g6pd (Glucose-6-phosphate 1-dehydrogenase), Danio rerio [A0A8M2B959]

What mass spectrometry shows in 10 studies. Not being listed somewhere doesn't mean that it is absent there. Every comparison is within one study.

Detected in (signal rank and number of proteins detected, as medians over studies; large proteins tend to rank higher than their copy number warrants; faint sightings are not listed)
sperm | no. 250 of 4700 (1 study)
liver | no. 430 of 3000 (2 studies, 270 to 600)
larva | no. 1100 of 6000 (1 study)
atrium | no. 1200 of 5300 (1 study)
testis | no. 590 of 1100 (1 study)
embryo | no. 1600 of 5700 (2 studies, 700 to 2500)
eye | no. 1200 of 2700 (1 study)
ventricle | no. 1700 of 5000 (1 study)
larval trunk | no. 2000 of 5700 (1 study)

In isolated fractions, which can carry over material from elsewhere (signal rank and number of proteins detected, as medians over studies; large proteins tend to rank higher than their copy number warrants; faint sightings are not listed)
lens, nucleus | no. 100 of 1500 (1 study)
lens, cortex | no. 130 of 1600 (1 study)